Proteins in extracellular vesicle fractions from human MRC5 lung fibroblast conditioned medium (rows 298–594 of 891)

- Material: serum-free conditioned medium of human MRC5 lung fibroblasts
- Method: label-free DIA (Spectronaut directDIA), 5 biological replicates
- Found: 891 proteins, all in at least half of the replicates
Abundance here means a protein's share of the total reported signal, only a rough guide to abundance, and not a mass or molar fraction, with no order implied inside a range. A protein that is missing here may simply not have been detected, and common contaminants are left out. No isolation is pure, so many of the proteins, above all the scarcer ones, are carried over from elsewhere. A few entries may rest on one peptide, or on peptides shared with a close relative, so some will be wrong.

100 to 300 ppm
- A1BG Alpha-1B-glycoprotein [P04217] [known location: secreted]
- AARS1 Alanine--tRNA ligase, cytoplasmic [P49588] [known location: cytoplasm and nucleus]
- ACLY ATP-citrate synthase [P53396] [known location: cytoplasm and cytosol]
- ACO1 Cytoplasmic aconitate hydratase [P21399] [known location: cytoplasm and cytosol]
- ACTN4 Alpha-actinin-4 [O43707] [known location: nucleus and cytoplasm]
- ACTR1A Alpha-centractin [P61163] [known location: cytoplasm and cytoskeleton]
- ACTR5 Actin-related protein 5 [Q9H9F9] [known location: nucleus and cytoplasm]
- ADAMTS12 A disintegrin and metalloproteinase with thrombospondin motifs 12 [P58397] [known location: secreted and extracellular space]
- ADH5 Alcohol dehydrogenase class-3 [P11766] [known location: cytoplasm]
- AEBP1 Adipocyte enhancer-binding protein 1 [Q8IUX7] [known location: secreted and cytoplasm]
- AKR1B1 Aldo-keto reductase family 1 member B1 [P15121] [known location: cytoplasm]
- ALDH2 Aldehyde dehydrogenase, mitochondrial [P05091] [known location: mitochondrion]
- ALDOB Fructose-bisphosphate aldolase B [P05062] [known location: cytoplasm and cytosol]
- AMY1A [P04745]
- ANPEP Aminopeptidase N [P15144] [known location: cell membrane]
- ANXA1 Annexin A1 [P04083] [known location: nucleus and cytoplasm]
- AP2B1 AP-2 complex subunit beta [P63010] [known location: cell membrane and membrane]
- ARF3/ARF1 ADP-ribosylation factor 3 [P61204] [known location: Golgi and cytoplasm]
- ARG1 Arginase-1 [P05089] [known location: cytoplasm and cytoplasmic granule]
- ARL6IP5 PRA1 family protein 3 [O75915] [known location: endoplasmic reticulum and cell membrane]
- ASS1 Argininosuccinate synthase [P00966] [known location: cytoplasm and cytosol]
- ATP1A1 Sodium/potassium-transporting ATPase subunit alpha-1 [P05023] [known location: cell membrane and basolateral cell membrane]
- ATP2B4 Plasma membrane calcium-transporting ATPase 4 [P23634] [known location: cell membrane and cell projection]
- BHMT Betaine--homocysteine S-methyltransferase 1 [Q93088] [known location: cytoplasm and cytosol]
- BROX BRO1 domain-containing protein BROX [Q5VW32] [known location: nucleus]
- CALM1/CALM2/CALM3 Calmodulin-1 [P0DP23] [known location: cytoplasm and cytoskeleton]
- CAP1 Adenylyl cyclase-associated protein 1 [Q01518] [known location: cell membrane]
- CAPZA1 F-actin-capping protein subunit alpha-1 [P52907] [known location: cytoplasm and cytoskeleton]
- CAPZA2 F-actin-capping protein subunit alpha-2 [P47755]
- CAV1 Caveolin-1 [Q03135] [known location: Golgi and cell membrane]
- CCDC50 Coiled-coil domain-containing protein 50 [Q8IVM0] [known location: cytoplasm]
- CCN2 CCN family member 2 [P29279] [known location: secreted and extracellular space]
- CCT2 T-complex protein 1 subunit beta [P78371] [known location: cytoplasm]
- CCT4 T-complex protein 1 subunit delta [P50991] [known location: cytoplasm and melanosome]
- CCT8 T-complex protein 1 subunit theta [P50990] [known location: cytoplasm and cytoskeleton]
- CD248 Endosialin [Q9HCU0] [known location: membrane]
- CD46 Membrane cofactor protein [P15529] [known location: cytoplasmic vesicle and secretory vesicle]
- CDC42 Cell division control protein 42 homolog [P60953] [known location: cell membrane and cytoplasm]
- CFH Complement factor H [P08603] [known location: secreted]
- CLIC4 Chloride intracellular channel protein 4 [Q9Y696] [known location: cytoplasm and cytoskeleton]
- COL7A1 Collagen alpha-1(VII) chain [Q02388] [known location: secreted and extracellular space]
- COLGALT1 Procollagen galactosyltransferase 1 [Q8NBJ5] [known location: endoplasmic reticulum]
- COMP Cartilage oligomeric matrix protein [P49747] [known location: secreted and extracellular space]
- COPA Coatomer subunit alpha [P53621] [known location: cytoplasm and Golgi]
- COPE Coatomer subunit epsilon [O14579] [known location: cytoplasm and Golgi]
- CS Citrate synthase, mitochondrial [O75390] [known location: mitochondrion]
- CSPG4 Chondroitin sulfate proteoglycan 4 [Q6UVK1] [known location: cell membrane and apical cell membrane]
- DARS1 Aspartate--tRNA ligase, cytoplasmic [P14868] [known location: cytoplasm and cytosol]
- DDX39B Spliceosome RNA helicase DDX39B [Q13838] [known location: nucleus and cytoplasm]
- DGUOK Deoxyguanosine kinase, mitochondrial [Q16854] [known location: mitochondrion]
- DNAJA2 DnaJ homolog subfamily A member 2 [O60884] [known location: membrane]
- DPYSL2 Dihydropyrimidinase-related protein 2 [Q16555] [known location: cytoplasm and cytosol]
- DYNC1H1 Cytoplasmic dynein 1 heavy chain 1 [Q14204] [known location: cytoplasm and cytoskeleton]
- EEA1 Early endosome antigen 1 [Q15075] [known location: cytoplasm and early endosome membrane]
- EFEMP2 EGF-containing fibulin-like extracellular matrix protein 2 [O95967] [known location: secreted and extracellular space]
- EHD3 EH domain-containing protein 3 [Q9NZN3] [known location: recycling endosome membrane and cell membrane]
- EIF3J Eukaryotic translation initiation factor 3 subunit J [O75822] [known location: cytoplasm]
- EIF4A2 Eukaryotic initiation factor 4A-II [Q14240]
- EIF6 Eukaryotic translation initiation factor 6 [P56537] [known location: cytoplasm and nucleus]
- EPB41L2 Band 4.1-like protein 2 [O43491] [known location: cytoplasm and cytoskeleton]
- ERAP1 Endoplasmic reticulum aminopeptidase 1 [Q9NZ08] [known location: endoplasmic reticulum]
- F3 Tissue factor [P13726] [known location: membrane and secreted]
- FAP Prolyl endopeptidase FAP [Q12884] [known location: cell surface and cell membrane]
- FARP1 FERM, ARHGEF and pleckstrin domain-containing protein 1 [Q9Y4F1] [known location: cell membrane and synapse]
- FEN1 Flap endonuclease 1 [P39748] [known location: nucleus and nucleolus]
- FLNB Filamin-B [O75369] [known location: cytoplasm and cell cortex]
- FLOT2 Flotillin-2 [Q14254] [known location: cell membrane and membrane]
- FST Follistatin [P19883] [known location: secreted and nucleus]
- FZD2 Frizzled-2 [Q14332] [known location: membrane and cell membrane]
- G6PD Glucose-6-phosphate 1-dehydrogenase [P11413] [known location: cytoplasm and cytosol]
- GANAB Neutral alpha-glucosidase AB [Q14697] [known location: endoplasmic reticulum and Golgi]
- GBE1 1,4-alpha-glucan-branching enzyme [Q04446]
- GJA1 Gap junction alpha-1 protein [P17302] [known location: cell membrane and cell junction]
- GMPS GMP synthase [glutamine-hydrolyzing] [P49915] [known location: cytoplasm and cytosol]
- GNA11 Guanine nucleotide-binding protein subunit alpha-11 [P29992] [known location: cell membrane and cytoplasm]
- GNAS Guanine nucleotide-binding protein G(s) subunit alpha isoforms short [P63092] [known location: cell membrane]
- GSDMA Gasdermin-A [Q96QA5] [known location: cytoplasm and perinuclear region]
- GSTM5 Glutathione S-transferase Mu 5 [P46439] [known location: cytoplasm]
- HEG1 Protein HEG homolog 1 [Q9ULI3] [known location: cell membrane and cell junction]
- HEXB Beta-hexosaminidase subunit beta [P07686] [known location: lysosome and cytoplasmic vesicle]
- HGF Hepatocyte growth factor [P14210]
- HGS Hepatocyte growth factor-regulated tyrosine kinase substrate [O14964] [known location: cytoplasm and early endosome membrane]
- HIBADH 3-hydroxyisobutyrate dehydrogenase, mitochondrial [P31937] [known location: mitochondrion]
- HLA-B HLA class I histocompatibility antigen, B alpha chain [P01889] [known location: cell membrane and endoplasmic reticulum]
- HLA-C HLA class I histocompatibility antigen, C alpha chain [P10321] [known location: cell membrane and endoplasmic reticulum]
- HNRNPA2B1 Heterogeneous nuclear ribonucleoproteins A2/B1 [P22626] [known location: nucleus and nucleoplasm]
- HNRNPC Heterogeneous nuclear ribonucleoproteins C1/C2 [P07910] [known location: nucleus]
- HNRNPF Heterogeneous nuclear ribonucleoprotein F [P52597] [known location: nucleus and nucleoplasm]
- HSP90B1 Endoplasmin [P14625] [known location: endoplasmic reticulum and sarcoplasmic reticulum lumen]
- HSPD1 60 kDa heat shock protein, mitochondrial [P10809] [known location: mitochondrion]
- HUWE1 E3 ubiquitin-protein ligase HUWE1 [Q7Z6Z7] [known location: cytoplasm and nucleus]
- IDH1 Isocitrate dehydrogenase [NADP] cytoplasmic [O75874] [known location: cytoplasm and cytosol]
- IGF2R Cation-independent mannose-6-phosphate receptor [P11717] [known location: Golgi and endosome membrane]
- IPO5 Importin-5 [O00410] [known location: cytoplasm and nucleus]
- IPO9 Importin-9 [Q96P70] [known location: cytoplasm and nucleus]
- IST1 IST1 homolog [P53990] [known location: cytoplasmic vesicle and cytoplasm]
- ITGA5 Integrin alpha-5 [P08648] [known location: cell membrane and cell junction]
- KRT7 Keratin, type II cytoskeletal 7 [P08729] [known location: cytoplasm]
- LMNA Prelamin-A/C [P02545] [known location: nucleus and nucleoplasm]
- LRRC17 Leucine-rich repeat-containing protein 17 [Q8N6Y2] [known location: secreted and extracellular space]
- LTBP2 Latent-transforming growth factor beta-binding protein 2 [Q14767] [known location: secreted and extracellular space]
- LUC7L2 Putative RNA-binding protein Luc7-like 2 [Q9Y383] [known location: nucleus and nucleoplasm]
- MARCKSL1 MARCKS-related protein [P49006] [known location: cytoplasm and cytoskeleton]
- MDH1 Malate dehydrogenase, cytoplasmic [P40925] [known location: cytoplasm and cytosol]
- MFAP4 Microfibril-associated glycoprotein 4 [P55083] [known location: secreted and extracellular space]
- MMP2 72 kDa type IV collagenase [P08253] [known location: secreted and extracellular space]
- MRGPRF Mas-related G-protein coupled receptor member F [Q96AM1] [known location: cell membrane]
- MTHFD1 C-1-tetrahydrofolate synthase, cytoplasmic [P11586] [known location: cytoplasm]
- MYO1C Unconventional myosin-Ic [O00159] [known location: cytoplasm and nucleus]
- NACA Nascent polypeptide-associated complex subunit alpha, muscle-specific form [E9PAV3] [known location: cytoplasm and nucleus]
- NAGK N-acetyl-D-glucosamine kinase [Q9UJ70]
- NQO1 NAD(P)H dehydrogenase [quinone] 1 [P15559] [known location: cytoplasm and cytosol]
- OLFML3 Olfactomedin-like protein 3 [Q9NRN5] [known location: secreted]
- P4HA1 Prolyl 4-hydroxylase subunit alpha-1 [P13674] [known location: endoplasmic reticulum]
- P4HB Protein disulfide-isomerase [P07237] [known location: endoplasmic reticulum and melanosome]
- PACSIN3 Protein kinase C and casein kinase substrate in neurons protein 3 [Q9UKS6] [known location: cytoplasm and cell membrane]
- PAICS Bifunctional phosphoribosylaminoimidazole carboxylase/phosphoribosylaminoimidazole succinocarboxamide synthetase [P22234]
- PCBP2 Poly(rC)-binding protein 2 [Q15366] [known location: nucleus and cytoplasm]
- PDIA3 Protein disulfide-isomerase A3 [P30101] [known location: endoplasmic reticulum and melanosome]
- PEBP1 Phosphatidylethanolamine-binding protein 1 [P30086] [known location: cytoplasm]
- PGAM1 Phosphoglycerate mutase 1 [P18669]
- PKP1 Plakophilin-1 [Q13835] [known location: cell junction and desmosome]
- PLEC Plectin [Q15149] [known location: cytoplasm and cytoskeleton]
- PLOD2 Procollagen-lysine,2-oxoglutarate 5-dioxygenase 2 [O00469] [known location: rough endoplasmic reticulum membrane]
- PLOD3 Multifunctional procollagen lysine hydroxylase and glycosyltransferase LH3 [O60568] [known location: rough endoplasmic reticulum and endoplasmic reticulum]
- PLPP3 Phospholipid phosphatase 3 [O14495] [known location: cell membrane and basolateral cell membrane]
- PLTP Phospholipid transfer protein [P55058] [known location: secreted and nucleus]
- PRDX2 Peroxiredoxin-2 [P32119] [known location: cytoplasm]
- PSMA1 Proteasome subunit alpha type-1 [P25786] [known location: cytoplasm and nucleus]
- PSMA4 Proteasome subunit alpha type-4 [P25789] [known location: cytoplasm and nucleus]
- PSMA5 Proteasome subunit alpha type-5 [P28066] [known location: cytoplasm and nucleus]
- PSMA7 Proteasome subunit alpha type-7 [O14818] [known location: cytoplasm and nucleus]
- PSMC5 26S proteasome regulatory subunit 8 [P62195] [known location: cytoplasm and nucleus]
- PTGFRN Prostaglandin F2 receptor negative regulator [Q9P2B2] [known location: endoplasmic reticulum and Golgi]
- PXDN Peroxidasin homolog [Q92626] [known location: secreted and extracellular space]
- RAB10 Ras-related protein Rab-10 [P61026] [known location: cytoplasmic vesicle membrane and Golgi]
- RAB11A/RAB11B Ras-related protein Rab-11A [P62491] [known location: cell membrane and endosome membrane]
- RAB14 Ras-related protein Rab-14 [P61106] [known location: recycling endosome and early endosome membrane]
- RAB5B Ras-related protein Rab-5B [P61020] [known location: cell membrane and early endosome membrane]
- RALA Ras-related protein Ral-A [P11233] [known location: cell membrane and cleavage furrow]
- RAP2B Ras-related protein Rap-2b [P61225] [known location: recycling endosome membrane]
- RECK Reversion-inducing cysteine-rich protein with Kazal motifs [O95980] [known location: cell membrane]
- RELN Reelin [P78509] [known location: secreted and extracellular space]
- RHOC Rho-related GTP-binding protein RhoC [P08134] [known location: cell membrane and cleavage furrow]
- RPL11 Large ribosomal subunit protein uL5 [P62913] [known location: nucleus and nucleolus]
- RPL15 Large ribosomal subunit protein eL15 [P61313] [known location: cytoplasm]
- RPL18A Large ribosomal subunit protein eL20 [Q02543] [known location: cytoplasm]
- RPL28 Large ribosomal subunit protein eL28 [P46779] [known location: cytoplasm]
- RPL3 Large ribosomal subunit protein uL3 [P39023] [known location: nucleus and nucleolus]
- RPL35A Large ribosomal subunit protein eL33 [P18077] [known location: cytoplasm]
- RPL8 Large ribosomal subunit protein uL2 [P62917] [known location: cytoplasm]
- RPS11 Small ribosomal subunit protein uS17 [P62280] [known location: cytoplasm and nucleus]
- RPS14 Small ribosomal subunit protein uS11 [P62263] [known location: cytoplasm and nucleus]
- RPS18 Small ribosomal subunit protein uS13 [P62269] [known location: cytoplasm]
- RPS2 Small ribosomal subunit protein uS5 [P15880] [known location: cytoplasm and nucleus]
- RPS27L Ribosomal protein eS27-like [Q71UM5]
- RPS4X Small ribosomal subunit protein eS4, X isoform [P62701] [known location: cytoplasm and nucleus]
- RPS8 Small ribosomal subunit protein eS8 [P62241] [known location: cytoplasm and membrane]
- SCARB2 Lysosome membrane protein 2 [Q14108] [known location: lysosome]
- SCFD1 Sec1 family domain-containing protein 1 [Q8WVM8] [known location: cytoplasm and endoplasmic reticulum]
- SEPTIN2 Septin-2 [Q15019] [known location: cytoplasm and cytoskeleton]
- SEPTIN7 Septin-7 [Q16181] [known location: cytoplasm and chromosome]
- SERPING1 Plasma protease C1 inhibitor [P05155] [known location: secreted]
- SERPINH1 Serpin H1 [P50454] [known location: endoplasmic reticulum]
- SH3BGRL3 SH3 domain-binding glutamic acid-rich-like protein 3 [Q9H299] [known location: cytoplasm and cytosol]
- SHMT2 Serine hydroxymethyltransferase, mitochondrial [P34897] [known location: mitochondrion and cytoplasm]
- SLC16A1 Monocarboxylate transporter 1 [P53985] [known location: cell membrane and basolateral cell membrane]
- SLC16A2 Monocarboxylate transporter 8 [P36021] [known location: cell membrane and apical cell membrane]
- SLC25A5 ADP/ATP translocase 2 [P05141] [known location: mitochondrion and membrane]
- SLC2A1 Solute carrier family 2, facilitated glucose transporter member 1 [P11166] [known location: cell membrane and melanosome]
- SLC2A3/SLC2A14 Solute carrier family 2, facilitated glucose transporter member 3 [P11169] [known location: cell membrane and perikaryon]
- SLC7A5 Large neutral amino acids transporter small subunit 1 [Q01650] [known location: apical cell membrane and cell membrane]
- SND1 Staphylococcal nuclease domain-containing protein 1 [Q7KZF4] [known location: cytoplasm and nucleus]
- SNX18 Sorting nexin-18 [Q96RF0] [known location: endomembrane system and endosome membrane]
- SPON2 Spondin-2 [Q9BUD6] [known location: secreted and extracellular space]
- SPTBN1 Spectrin beta chain, non-erythrocytic 1 [Q01082] [known location: cytoplasm and cytoskeleton]
- SSRP1 FACT complex subunit SSRP1 [Q08945] [known location: nucleus and nucleolus]
- STC1 Stanniocalcin-1 [P52823] [known location: secreted]
- STRAP Serine-threonine kinase receptor-associated protein [Q9Y3F4] [known location: cytoplasm and nucleus]
- SVEP1 Sushi, von Willebrand factor type A, EGF and pentraxin domain-containing protein 1 [Q4LDE5] [known location: secreted and nucleus]
- TAGLN Transgelin [Q01995] [known location: cytoplasm]
- TAGLN2 Transgelin-2 [P37802]
- TALDO1 Transaldolase [P37837] [known location: nucleus and cytoplasm]
- TCP1 T-complex protein 1 subunit alpha [P17987] [known location: cytoplasm and cytosol]
- TFRC Transferrin receptor protein 1 [P02786] [known location: cell membrane and melanosome]
- TGFB1 Transforming growth factor beta-1 proprotein [P01137] [known location: secreted and extracellular space]
- TIMP1 Metalloproteinase inhibitor 1 [P01033] [known location: secreted]
- TIMP3 Metalloproteinase inhibitor 3 [P35625] [known location: secreted and extracellular space]
- TKT Transketolase [P29401]
- TMEM106B Transmembrane protein 106B [Q9NUM4] [known location: late endosome membrane and lysosome]
- TRA2B Transformer-2 protein homolog beta [P62995] [known location: nucleus]
- TSG101 Tumor susceptibility gene 101 protein [Q99816] [known location: cytoplasm and early endosome membrane]
- TXN Thioredoxin [P10599] [known location: nucleus and cytoplasm]
- UGDH UDP-glucose 6-dehydrogenase [O60701]
- VCL Vinculin [P18206] [known location: cell membrane and cell junction]
- VCP Transitional endoplasmic reticulum ATPase [P55072] [known location: cytoplasm and cytosol]
- VIM Vimentin [P08670] [known location: cytoplasm and cytoskeleton]
- WNT5A Protein Wnt-5a [P41221] [known location: secreted and extracellular space]
- XPNPEP1 Xaa-Pro aminopeptidase 1 [Q9NQW7] [known location: cytoplasm and cytosol]
- XRCC6 X-ray repair cross-complementing protein 6 [P12956] [known location: nucleus and chromosome]
- YWHAG 14-3-3 protein gamma [P61981] [known location: cytoplasm and cytosol]
- YWHAZ 14-3-3 protein zeta/delta [P63104] [known location: cytoplasm and melanosome]

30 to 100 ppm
- ACO2 Aconitate hydratase, mitochondrial [Q99798] [known location: mitochondrion]
- ADAMTS1 A disintegrin and metalloproteinase with thrombospondin motifs 1 [Q9UHI8] [known location: secreted and extracellular space]
- AKR1C3 Aldo-keto reductase family 1 member C3 [P42330] [known location: cytoplasm]
- ALDH9A1 4-trimethylaminobutyraldehyde dehydrogenase [P49189] [known location: cytoplasm and cytosol]
- AP2M1 AP-2 complex subunit mu [Q96CW1] [known location: cell membrane and membrane]
- ARF4 ADP-ribosylation factor 4 [P18085] [known location: Golgi and membrane]
- ARPC4 Actin-related protein 2/3 complex subunit 4 [P59998] [known location: cytoplasm and cytoskeleton]
- BASP1 Brain acid soluble protein 1 [P80723] [known location: cell membrane and cell projection]
- C1QTNF3 Complement C1q tumor necrosis factor-related protein 3 [Q9BXJ4] [known location: secreted]
- C4A Complement C4-A [P0C0L4] [known location: secreted and synapse]
- CACNA2D1 Voltage-dependent calcium channel subunit alpha-2/delta-1 [P54289] [known location: membrane and cell membrane]
- CAPZB F-actin-capping protein subunit beta [P47756] [known location: cytoplasm and cytoskeleton]
- CBLN4 Cerebellin-4 [Q9NTU7] [known location: secreted and synapse]
- CCT3 T-complex protein 1 subunit gamma [P49368] [known location: cytoplasm]
- CDH13 Cadherin-13 [P55290] [known location: cell membrane and cytoplasm]
- CHIA Acidic mammalian chitinase [Q9BZP6] [known location: secreted and cytoplasm]
- COTL1 Coactosin-like protein [Q14019] [known location: cytoplasm and cytoskeleton]
- CPA4 Carboxypeptidase A4 [Q9UI42] [known location: secreted]
- CPS1 Carbamoyl-phosphate synthase [ammonia], mitochondrial [P31327] [known location: mitochondrion and nucleus]
- DBI Acyl-CoA-binding protein [P07108] [known location: endoplasmic reticulum and Golgi]
- DHX9 ATP-dependent RNA helicase A [Q08211] [known location: nucleus and nucleoplasm]
- DPYSL3 Dihydropyrimidinase-related protein 3 [Q14195] [known location: cytoplasm and cell projection]
- ECM1 Extracellular matrix protein 1 [Q16610] [known location: secreted and extracellular space]
- EGFR Epidermal growth factor receptor [P00533] [known location: cell membrane and endoplasmic reticulum]
- EHD1 EH domain-containing protein 1 [Q9H4M9] [known location: recycling endosome membrane and early endosome membrane]
- EIF3L Eukaryotic translation initiation factor 3 subunit L [Q9Y262] [known location: cytoplasm]
- EIF5A Eukaryotic translation initiation factor 5A-1 [P63241] [known location: cytoplasm and nucleus]
- ENO2 Gamma-enolase [P09104] [known location: cytoplasm and cell membrane]
- EXT1 Exostosin-1 [Q16394] [known location: Golgi and endoplasmic reticulum]
- GBA1 Lysosomal acid glucosylceramidase [P04062] [known location: lysosome]
- GGCT Gamma-glutamylcyclotransferase [O75223]
- GLB1 Beta-galactosidase [P16278] [known location: lysosome and cytoplasm]
- GLUD1 Glutamate dehydrogenase 1, mitochondrial [P00367] [known location: mitochondrion and endoplasmic reticulum]
- GSTP1 Glutathione S-transferase P [P09211] [known location: cytoplasm and mitochondrion]
- HNRNPK Heterogeneous nuclear ribonucleoprotein K [P61978] [known location: cytoplasm and nucleus]
- IARS1 Isoleucine--tRNA ligase, cytoplasmic [P41252] [known location: cytoplasm and cytosol]
- ICAM1 Intercellular adhesion molecule 1 [P05362] [known location: membrane]
- IGFBP3 Insulin-like growth factor-binding protein 3 [P17936] [known location: secreted and nucleus]
- IGFBP7 Insulin-like growth factor-binding protein 7 [Q16270] [known location: secreted]
- ITGB3 Integrin beta-3 [P05106] [known location: cell membrane and cell projection]
- KPNB1 Importin subunit beta-1 [Q14974] [known location: cytoplasm and nucleus]
- LAMA2 Laminin subunit alpha-2 [P24043] [known location: secreted and extracellular space]
- LDHB L-lactate dehydrogenase B chain [P07195] [known location: cytoplasm and mitochondrion]
- LTBP4 Latent-transforming growth factor beta-binding protein 4 [Q8N2S1] [known location: secreted and extracellular space]
- MACROH2A1 Core histone macro-H2A.1 [O75367] [known location: nucleus and chromosome]
- MAPK3 Mitogen-activated protein kinase 3 [P27361] [known location: cytoplasm and nucleus]
- MCAM Cell surface glycoprotein MUC18 [P43121] [known location: membrane]
- MDK Midkine [P21741] [known location: secreted]
- ME1 NADP-dependent malic enzyme [P48163] [known location: cytoplasm]
- MIF Macrophage migration inhibitory factor [P14174] [known location: secreted and cytoplasm]
- MMP14 Matrix metalloproteinase-14 [P50281] [known location: cell membrane and melanosome]
- MPZL1 Myelin protein zero-like protein 1 [O95297] [known location: membrane]
- NARS1 Asparagine--tRNA ligase, cytoplasmic [O43776] [known location: cytoplasm]
- NASP Nuclear autoantigenic sperm protein [P49321] [known location: cytoplasm and nucleus]
- PA2G4 Proliferation-associated protein 2G4 [Q9UQ80] [known location: cytoplasm and nucleus]
- PFN2 Profilin-2 [P35080] [known location: cytoplasm and cytoskeleton]
- PHB1 Prohibitin 1 [P35232] [known location: mitochondrion and nucleus]
- PITRM1 Presequence protease, mitochondrial [Q5JRX3] [known location: mitochondrion]
- PLAT Tissue-type plasminogen activator [P00750] [known location: secreted and extracellular space]
- PLD3 5'-3' exonuclease PLD3 [Q8IV08] [known location: endoplasmic reticulum and lysosome]
- PLS3 Plastin-3 [P13797] [known location: cytoplasm]
- POF1B Protein POF1B [Q8WVV4] [known location: cell junction and tight junction]
- PPP1CC Serine/threonine-protein phosphatase PP1-gamma catalytic subunit [P36873] [known location: cytoplasm and nucleus]
- PRDX4 Peroxiredoxin-4 [Q13162] [known location: cytoplasm and endoplasmic reticulum]
- PRKDC DNA-dependent protein kinase catalytic subunit [P78527] [known location: nucleus and nucleolus]
- PSMA2 Proteasome subunit alpha type-2 [P25787] [known location: cytoplasm and nucleus]
- PSMB1 Proteasome subunit beta type-1 [P20618] [known location: cytoplasm and nucleus]
- PSMB7 Proteasome subunit beta type-7 [Q99436] [known location: cytoplasm and nucleus]
- PSMC2 26S proteasome regulatory subunit 7 [P35998] [known location: cytoplasm]
- PSMC6 26S proteasome regulatory subunit 10B [P62333] [known location: cytoplasm and nucleus]
- PSMD13 26S proteasome non-ATPase regulatory subunit 13 [Q9UNM6]
- PSMD2 26S proteasome non-ATPase regulatory subunit 2 [Q13200]
- PYGB Glycogen phosphorylase, brain form [P11216]
- RANGAP1 Ran GTPase-activating protein 1 [P46060] [known location: cytoplasm and nucleus]
- RPLP0 Large ribosomal subunit protein uL10 [P05388] [known location: nucleus and cytoplasm]
- RPS25 Small ribosomal subunit protein eS25 [P62851] [known location: cytoplasm]
- RPS6 Small ribosomal subunit protein eS6 [P62753] [known location: cytoplasm and nucleus]
- RRAS2 Ras-related protein R-Ras2 [P62070] [known location: cell membrane and Golgi]
- SEPTIN11 Septin-11 [Q9NVA2] [known location: cytoplasm and cytoskeleton]
- SEPTIN9 Septin-9 [Q9UHD8] [known location: cytoplasm and cytoskeleton]
- SERINC1 Serine incorporator 1 [Q9NRX5] [known location: endoplasmic reticulum]
- SERPINE2 Glia-derived nexin [P07093] [known location: secreted and extracellular space]
- SF1 Splicing factor 1 [Q15637] [known location: nucleus]
- SFN 14-3-3 protein sigma [P31947] [known location: cytoplasm and nucleus]
- SLC25A3 Solute carrier family 25 member 3 [Q00325] [known location: mitochondrion]
- SPTAN1 Spectrin alpha chain, non-erythrocytic 1 [Q13813] [known location: cytoplasm and cytoskeleton]
- SYNGR2 Synaptogyrin-2 [O43760] [known location: cytoplasmic vesicle membrane and cytoplasmic vesicle]
- TARS1 Threonine--tRNA ligase 1, cytoplasmic [P26639] [known location: cytoplasm]
- TMEM256 Transmembrane protein 256 [Q8N2U0] [known location: membrane]
- TMEM51 Transmembrane protein 51 [Q9NW97] [known location: membrane]
- TSPAN9 Tetraspanin-9 [O75954] [known location: membrane]
- TUBA1C Tubulin alpha-1C chain [Q9BQE3] [known location: cytoplasm and cytoskeleton]
- TXNRD1 Thioredoxin reductase 1, cytoplasmic [Q16881] [known location: cytoplasm and nucleus]
- XRCC5 X-ray repair cross-complementing protein 5 [P13010] [known location: nucleus and nucleolus]
- ZDHHC5 Palmitoyltransferase ZDHHC5 [Q9C0B5] [known location: cell membrane and synapse]